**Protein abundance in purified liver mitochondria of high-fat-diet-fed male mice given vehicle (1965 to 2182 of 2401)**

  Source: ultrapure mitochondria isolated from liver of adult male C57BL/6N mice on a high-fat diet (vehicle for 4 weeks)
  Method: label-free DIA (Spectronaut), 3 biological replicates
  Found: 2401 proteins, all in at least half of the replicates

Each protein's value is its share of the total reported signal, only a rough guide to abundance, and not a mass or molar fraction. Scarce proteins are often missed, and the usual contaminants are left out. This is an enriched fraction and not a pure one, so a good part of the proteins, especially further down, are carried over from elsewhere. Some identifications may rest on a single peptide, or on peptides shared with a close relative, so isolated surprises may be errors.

| gene | accession | description | abundance (ppm) |
| --- | --- | --- | --- |
| Slc33a1 | Q99J27 | Acetyl-coenzyme A transporter 1 | 10 |
| Man2b2 | O54782 | Epididymis-specific alpha-mannosidase | 10 |
| Gorasp2 | Q99JX3 | Golgi reassembly-stacking protein 2 | 10 |
| Rras | P10833 | Ras-related protein R-Ras | 10 |
| Picalm | Q7M6Y3 | Phosphatidylinositol-binding clathrin assembly protein | 10 |
| Cyp20a1 | Q8BKE6 | Cytochrome P450 20A1 | 10 |
| Prcp | Q7TMR0 | Lysosomal Pro-X carboxypeptidase | 10 |
| Tmem41b | Q8K1A5 | Transmembrane protein 41B | 10 |
| Mrpl57 | Q9CQF8 | Large ribosomal subunit protein mL63 | 10 |
| Lyn | P25911 | Tyrosine-protein kinase Lyn | 10 |
| Golim4 | D3YVW2 | Golgi integral membrane protein 4 | 10 |
| Tmem143 | Q8VD26 | Transmembrane protein 143 | 10 |
| Dnm1l | Q8K1M6 | Dynamin-1-like protein | 10 |
| Polrmt | Q8BKF1 | DNA-directed RNA polymerase, mitochondrial | 10 |
| Slc25a35 | Q5SWT3 | Solute carrier family 25 member 35 | 10 |
| Snx2 | Q9CWK8 | Sorting nexin-2 | 10 |
| Hnrnpab | Q99020 | Heterogeneous nuclear ribonucleoprotein A/B | 10 |
| Slc27a1 | Q60714 | Long-chain fatty acid transport protein 1 | 10 |
| COA4 | Q8BT51 | Cytochrome c oxidase assembly factor 4 homolog, mitochondrial | 10 |
| Atp6v1e1 | P50518 | V-type proton ATPase subunit E 1 | 10 |
| Pex7 | P97865 | Peroxisomal targeting signal 2 receptor | 9.9 |
| Copb1 | Q9JIF7 | Coatomer subunit beta | 9.9 |
| Abcc6 | Q9R1S7 | ATP-binding cassette sub-family C member 6 | 9.9 |
| Dcxr | Q91X52 | L-xylulose reductase | 9.8 |
| Tm9sf1 | Q9DBU0 | Transmembrane 9 superfamily member 1 | 9.8 |
| Mrpl42 | Q9CPV3 | Large ribosomal subunit protein mL42 | 9.7 |
| Tor1a | Q9ER39 | Torsin-1A | 9.7 |
| Farp1 | F8VPU2 | FERM, ARHGEF and pleckstrin domain-containing protein 1 | 9.6 |
| Col6a1 | Q04857 | Collagen alpha-1(VI) chain | 9.6 |
| Mtrf1l | Q8BJU9 | Peptide chain release factor 1-like, mitochondrial | 9.6 |
| Sec23a | Q01405 | Protein transport protein Sec23A | 9.5 |
| Eif3l | Q8QZY1 | Eukaryotic translation initiation factor 3 subunit L | 9.5 |
| Sult1d1 | Q3UZZ6 | Sulfotransferase 1 family member D1 | 9.5 |
| Espn | Q9ET47 | Espin | 9.5 |
| Ttc19 | Q8CC21 | Tetratricopeptide repeat protein 19, mitochondrial | 9.5 |
| Sars1 | P26638 | Serine--tRNA ligase, cytoplasmic | 9.5 |
| Cpn2 | Q9DBB9 | Carboxypeptidase N subunit 2 | 9.4 |
| Rusf1 | Q91W34 | RUS family member 1 | 9.4 |
| C2cd2l | Q80X80 | Phospholipid transfer protein C2CD2L | 9.4 |
| Prxl2b | Q9DB60 | Prostamide/prostaglandin F synthase | 9.4 |
| Copg1 | Q9QZE5 | Coatomer subunit gamma-1 | 9.4 |
| Dpyd | Q8CHR6 | Dihydropyrimidine dehydrogenase [NADP(+)] | 9.4 |
| Tpt1 | P63028 | Translationally-controlled tumor protein | 9.4 |
| Lss | Q8BLN5 | Lanosterol synthase | 9.3 |
| Me1 | P06801 | NADP-dependent malic enzyme | 9.3 |
| Apoa5 | Q8C7G5 | Apolipoprotein A-V | 9.3 |
| Cfb | P04186 | Complement factor B | 9.3 |
| Vps4b | P46467 | Vacuolar protein sorting-associated protein 4B | 9.3 |
| Fabp5 | Q05816 | Fatty acid-binding protein 5 | 9.3 |
| Abhd10 | Q6PE15 | Palmitoyl-protein thioesterase ABHD10, mitochondrial | 9.3 |
| Dhrs13 | Q5SS80 | Dehydrogenase/reductase SDR family member 13 | 9.2 |
| Chchd4 | Q8VEA4 | Mitochondrial intermembrane space import and assembly protein 40 | 9.2 |
| Glrx2 | Q923X4 | Glutaredoxin-2, mitochondrial | 9.1 |
| Sec24d | Q6NXL1 | Sec24-related gene family, member D (S. cerevisiae) | 9.1 |
| Igfbp4 | P47879 | Insulin-like growth factor-binding protein 4 | 9.1 |
| Pusl1 | A2ADA5 | tRNA pseudouridine synthase-like 1 | 9.1 |
| Slc35b2 | Q91ZN5 | Adenosine 3'-phospho 5'-phosphosulfate transporter 1 | 9 |
| F10 | O88947 | Coagulation factor X | 9 |
| Tars1 | Q9D0R2 | Threonine--tRNA ligase 1, cytoplasmic | 9 |
| Tmx4 | Q8C0L0 | Thioredoxin-related transmembrane protein 4 | 9 |
| Pycr2/Pycr1 | Q922Q4 | Pyrroline-5-carboxylate reductase 2 | 9 |
| Stat1 | P42225 | Signal transducer and activator of transcription 1 | 9 |
| Siae | P70665 | Sialate O-acetylesterase | 9 |
| Cd47 | Q61735 | Leukocyte surface antigen CD47 | 8.9 |
| Csnk1a1 | Q8BK63 | Casein kinase I isoform alpha | 8.9 |
| Uso1 | Q9Z1Z0 | General vesicular transport factor p115 | 8.9 |
| Dusp23 | Q6NT99 | Dual specificity protein phosphatase 23 | 8.9 |
| Atp6v1g1 | Q9CR51 | V-type proton ATPase subunit G 1 | 8.9 |
| Stard5 | Q9EPQ7 | StAR-related lipid transfer protein 5 | 8.9 |
| Erlin1 | Q91X78 | Erlin-1 | 8.9 |
| Agpat5 | Q9D1E8 | 1-acyl-sn-glycerol-3-phosphate acyltransferase epsilon | 8.8 |
| Slc7a2 | P18581 | Cationic amino acid transporter 2 | 8.8 |
| Rab4a | P56371 | Ras-related protein Rab-4A | 8.7 |
| Insr | P15208 | Insulin receptor | 8.7 |
| Thnsl1 | Q8BH55 | Threonine synthase-like 1 | 8.7 |
| Cox18 | Q8VC74 | Cytochrome c oxidase assembly protein COX18, mitochondrial | 8.7 |
| Flnb | Q80X90 | Filamin-B | 8.7 |
| Pde3b | Q61409 | cGMP-inhibited 3',5'-cyclic phosphodiesterase 3B | 8.7 |
| Chid1 | Q922Q9 | Chitinase domain-containing protein 1 | 8.7 |
| Mtfmt | Q9D799 | Methionyl-tRNA formyltransferase, mitochondrial | 8.6 |
| Ehd1 | Q9WVK4 | EH domain-containing protein 1 | 8.6 |
| Enpp1 | P06802 | Ectonucleotide pyrophosphatase/phosphodiesterase family member 1 | 8.6 |
| Eprs1 | Q8CGC7 | Bifunctional glutamate/proline--tRNA ligase | 8.5 |
| Cyb5d2 | Q5SSH8 | Neuferricin | 8.5 |
| Slc25a30 | Q9CR58 | Kidney mitochondrial carrier protein 1 | 8.5 |
| Plin3 | Q9DBG5 | Perilipin-3 | 8.4 |
| Ptges3 | Q9R0Q7 | Prostaglandin E synthase 3 | 8.4 |
| Pcyt1a | P49586 | Choline-phosphate cytidylyltransferase A | 8.4 |
| Mgat2 | Q921V5 | Alpha-1,6-mannosyl-glycoprotein 2-beta-N-acetylglucosaminyltransferase | 8.4 |
| Osbpl8 | B9EJ86 | Oxysterol-binding protein-related protein 8 | 8.4 |
| Nt5dc3 | Q3UHB1 | 5'-nucleotidase domain-containing protein 3 | 8.4 |
| Rab17 | P35292 | Ras-related protein Rab-17 | 8.4 |
| Tamm41 | Q3TUH1 | Phosphatidate cytidylyltransferase, mitochondrial | 8.3 |
| Cln8 | Q9QUK3 | Protein CLN8 | 8.3 |
| Dhx30 | Q99PU8 | ATP-dependent RNA helicase DHX30 | 8.3 |
| Actn1 | Q7TPR4 | Alpha-actinin-1 | 8.3 |
| Anpep | P97449 | Aminopeptidase N | 8.3 |
| Dtd1 | Q9DD18 | D-aminoacyl-tRNA deacylase 1 | 8.3 |
| Ddo | Q922Z0 | D-aspartate oxidase | 8.2 |
| Krtcap2 | Q5RL79 | Dolichyl-diphosphooligosaccharide--protein glycosyltransferase subunit KCP2 | 8.2 |
| Ndst1 | Q3UHN9 | Bifunctional heparan sulfate N-deacetylase/N-sulfotransferase 1 | 8.2 |
| Sec23b | Q9D662 | Protein transport protein Sec23B | 8.2 |
| Syncrip | Q7TMK9 | Heterogeneous nuclear ribonucleoprotein Q | 8.2 |
| Rab35 | Q6PHN9 | Ras-related protein Rab-35 | 8.2 |
| Ppp1ca | P62137 | Serine/threonine-protein phosphatase PP1-alpha catalytic subunit | 8.1 |
| Tap1 | P21958 | Antigen peptide transporter 1 | 8.1 |
| Rarres2 | Q9DD06 | Retinoic acid receptor responder protein 2 | 8.1 |
| Pptc7 | Q6NVE9 | Protein phosphatase PTC7 homolog | 8.1 |
| Vars1 | Q9Z1Q9 | Valine--tRNA ligase | 8.1 |
| Septin2 | P42208 | Septin-2 | 8.1 |
| Akr1d1 | Q8VCX1 | Aldo-keto reductase family 1 member D1 | 8.1 |
| Coa5 | Q99M07 | Cytochrome c oxidase assembly factor 5 | 8.1 |
| Gphn | Q8BUV3 | Gephyrin | 8 |
| Nbr1 | P97432 | Next to BRCA1 gene 1 protein | 8 |
| Pgs1 | Q8BHF7 | CDP-diacylglycerol--glycerol-3-phosphate 3-phosphatidyltransferase, mitochondrial | 8 |
| Pla2g15 | Q8VEB4 | Lysosomal phospholipase A and acyltransferase | 8 |
| Tmem167a | Q9CR64 | Protein kish-A | 7.9 |
| Nudc | O35685 | Nuclear migration protein nudC | 7.9 |
| Slc3a2 | P10852 | Amino acid transporter heavy chain SLC3A2 | 7.9 |
| Psme1 | P97371 | Proteasome activator complex subunit 1 | 7.9 |
| Pck1 | Q9Z2V4 | Phosphoenolpyruvate carboxykinase, cytosolic [GTP] | 7.9 |
| Bcat2 | O35855 | Branched-chain-amino-acid aminotransferase, mitochondrial | 7.8 |
| Slc25a19 | Q9DAM5 | Mitochondrial thiamine pyrophosphate carrier | 7.8 |
| Pex19 | Q8VCI5 | Peroxisomal biogenesis factor 19 | 7.8 |
| Eif3b | Q8JZQ9 | Eukaryotic translation initiation factor 3 subunit B | 7.8 |
| Dnajc28 | Q8VCE1 | DnaJ homolog subfamily C member 28 | 7.8 |
| Tom1 | O88746 | Target of Myb1 membrane trafficking protein | 7.7 |
| Capn2 | O08529 | Calpain-2 catalytic subunit | 7.7 |
| Efhd2 | Q8C845 | EF-hand domain-containing protein D2 | 7.7 |
| Fundc2 | Q9D6K8 | FUN14 domain-containing protein 2 | 7.7 |
| Fads6 | Q80UG1 | Fatty acid desaturase 6 | 7.6 |
| Col6a3 | A0A087WS16 | Collagen, type VI, alpha 3 | 7.6 |
| Dhrsx | Q8VBZ0 | Polyprenol dehydrogenase | 7.6 |
| Uba1 | Q02053 | Ubiquitin-like modifier-activating enzyme 1 | 7.6 |
| Aimp1 | P31230 | Aminoacyl tRNA synthase complex-interacting multifunctional protein 1 | 7.6 |
| Nudt2 | P56380 | Bis(5'-nucleosyl)-tetraphosphatase [asymmetrical] | 7.5 |
| Tgoln1 | Q62313 | Trans-Golgi network integral membrane protein 1 | 7.5 |
| Cyfip1 | Q7TMB8 | Cytoplasmic FMR1-interacting protein 1 | 7.5 |
| Tmem97 | Q8VD00 | Sigma intracellular receptor 2 | 7.5 |
| Yif1b | Q9CX30 | Protein YIF1B | 7.5 |
| Gosr2 | O35166 | Golgi SNAP receptor complex member 2 | 7.5 |
| Abcb11 | Q9QY30 | Bile salt export pump | 7.4 |
| Acbd4 | E9Q289 | Acyl-Coenzyme A-binding domain-containing 4 | 7.4 |
| Pdlim1 | O70400 | PDZ and LIM domain protein 1 | 7.4 |
| Psmd6 | Q99JI4 | 26S proteasome non-ATPase regulatory subunit 6 | 7.4 |
| Slc35f6 | Q8VE96 | Solute carrier family 35 member F6 | 7.3 |
| Atp6v0a1 | Q9Z1G4 | V-type proton ATPase 116 kDa subunit a 1 | 7.3 |
| Eif2s1 | Q6ZWX6 | Eukaryotic translation initiation factor 2 subunit 1 | 7.3 |
| Scfd1 | Q8BRF7 | Sec1 family domain-containing protein 1 | 7.3 |
| Adck2 | Q6NSR3 | Uncharacterized aarF domain-containing protein kinase 2 | 7.3 |
| Pde12 | Q3TIU4 | 2',5'-phosphodiesterase 12 | 7.3 |
| Eif4e | P63073 | Eukaryotic translation initiation factor 4E | 7.3 |
| Hspb1 | P14602 | Heat shock protein beta-1 | 7.3 |
| Immp1l | Q9CQU8 | Mitochondrial inner membrane protease subunit 1 | 7.3 |
| Sec24c | A0A286YDI8 | Sec24-related gene family, member C (S. cerevisiae) | 7.3 |
| St6gal1 | Q64685 | Beta-galactoside alpha-2,6-sialyltransferase 1 | 7.3 |
| Twf1 | Q91YR1 | Twinfilin-1 | 7.2 |
| Ubqln1 | Q8R317 | Ubiquilin-1 | 7.2 |
| Dnpep | Q9Z2W0 | Aspartyl aminopeptidase | 7.2 |
| Cap1 | P40124 | Adenylyl cyclase-associated protein 1 | 7.2 |
| Hnrnpf | Q9Z2X1 | Heterogeneous nuclear ribonucleoprotein F | 7.2 |
| Tfb2m | Q3TL26 | Dimethyladenosine transferase 2, mitochondrial | 7.1 |
| Ptpn6 | P29351 | Tyrosine-protein phosphatase non-receptor type 6 | 7.1 |
| Acyp1 | P56376 | Acylphosphatase-1 | 7.1 |
| Utrn | E9Q6R7 | Utrophin | 7.1 |
| Sdc4 | O35988 | Syndecan-4 | 7.1 |
| Apol9b | Q8C7I4 | Apolipoprotein L 9b | 7 |
| Psmb2 | Q9R1P3 | Proteasome subunit beta type-2 | 7 |
| Hpgd | Q8VCC1 | 15-hydroxyprostaglandin dehydrogenase [NAD(+)] | 7 |
| Cnp | P16330 | 2',3'-cyclic-nucleotide 3'-phosphodiesterase | 7 |
| Alkbh7 | Q9D6Z0 | Alpha-ketoglutarate-dependent dioxygenase alkB homolog 7, mitochondrial | 7 |
| Cyp4b1 | Q64462 | Cytochrome P450 4B1 | 7 |
| Elovl1 | Q9JLJ5 | Very long chain fatty acid elongase 1 | 6.9 |
| Ahsa1 | Q8BK64 | Activator of 90 kDa heat shock protein ATPase homolog 1 | 6.9 |
| Epb41 | P48193 | Protein 4.1 | 6.8 |
| Tomm34 | Q9CYG7 | Mitochondrial import receptor subunit TOM34 | 6.8 |
| Stxbp3 | Q60770 | Syntaxin-binding protein 3 | 6.8 |
| Eif5 | P59325 | Eukaryotic translation initiation factor 5 | 6.8 |
| Q0VG49 | Q0VG49 | Uncharacterized protein C15orf61 homolog | 6.8 |
| Kynu | Q9CXF0 | Kynureninase | 6.7 |
| Mtx3 | D3YTP3 | Metaxin | 6.7 |
| Micu2 | Q8CD10 | Calcium uptake protein 2, mitochondrial | 6.7 |
| Cyp11b1 | Q3TG86 | Steroid 11-beta-monooxygenase | 6.6 |
| Sycp1 | Q62209 | Synaptonemal complex protein 1 | 6.6 |
| Myh11 | A0A2R8VHF9 | Myosin-11 | 6.6 |
| Dars1 | Q922B2 | Aspartate--tRNA ligase, cytoplasmic | 6.6 |
| C1s1 | Q8CG14 | Complement C1s-1 subcomponent | 6.5 |
| Col18a1 | P39061 | Collagen alpha-1(XVIII) chain | 6.5 |
| Edf1 | Q9JMG1 | Endothelial differentiation-related factor 1 | 6.5 |
| C5 | P06684 | Complement C5 | 6.5 |
| Slc25a33 | Q3TZX3 | Solute carrier family 25 member 33 | 6.5 |
| Ewsr1 | Q61545 | RNA-binding protein EWS | 6.5 |
| Ilk | O55222 | Scaffold protein ILK | 6.5 |
| Pitpna | P53810 | Phosphatidylinositol transfer protein alpha isoform | 6.4 |
| Apex1 | P28352 | DNA repair nuclease/redox regulator APEX1 | 6.4 |
| Flna | Q8BTM8 | Filamin-A | 6.4 |
| Mrpl51 | Q9CPY1 | Large ribosomal subunit protein mL51 | 6.4 |
| Guk1 | Q64520 | Guanylate kinase | 6.4 |
| Dbnl | Q62418 | Drebrin-like protein | 6.3 |
| Lmna | P48678 | Prelamin-A/C | 6.3 |
| Ube2i | P63280 | SUMO-conjugating enzyme UBC9 | 6.3 |
| Stx7 | O70439 | Syntaxin-7 | 6.3 |
| Dnajc22 | Q8CHS2 | DnaJ homolog subfamily C member 22 | 6.3 |
| Cpt1b | Q924X2 | Carnitine O-palmitoyltransferase 1, muscle isoform | 6.2 |
| Abhd3 | Q91ZH7 | Phospholipase ABHD3 | 6.2 |
| Slc25a37 | Q920G8 | Mitoferrin-1 | 6.2 |
| Stip1 | Q60864 | Stress-induced-phosphoprotein 1 | 6.2 |
| Sumf1 | Q8R0F3 | Formylglycine-generating enzyme | 6.2 |
| Luc7l2 | Q7TNC4 | Putative RNA-binding protein Luc7-like 2 | 6.2 |
| Ddx39a/Ddx39b | Q8VDW0 | ATP-dependent RNA helicase DDX39A | 6.2 |
| Psmd7 | P26516 | 26S proteasome non-ATPase regulatory subunit 7 | 6.1 |
| Psmd2 | Q8VDM4 | 26S proteasome non-ATPase regulatory subunit 2 | 6.1 |
| Cmpk2 | Q3U5Q7 | UMP-CMP kinase 2, mitochondrial | 6.1 |
| C6 | E9Q6D8 | Complement component C6 | 6.1 |
| Smlr1 | J3QMJ4 | Small leucine-rich protein 1 | 6.1 |
| Hnrnpm | Q9D0E1 | Heterogeneous nuclear ribonucleoprotein M | 6.1 |
| Ptdss1 | Q99LH2 | Phosphatidylserine synthase 1 | 6.1 |
| Ckap4 | Q8BMK4 | Cytoskeleton-associated protein 4 | 6.1 |